# rab23 – RAB23, member RAS oncogene family, Danio rerio

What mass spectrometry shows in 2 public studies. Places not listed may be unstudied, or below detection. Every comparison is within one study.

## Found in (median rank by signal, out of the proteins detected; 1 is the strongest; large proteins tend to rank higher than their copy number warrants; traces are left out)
- PAC2 cells	rank 2300 of 6400 (1 study)
- atrium	rank 2300 of 5300 (1 study)
- ventricle	rank 2500 of 5000 (1 study)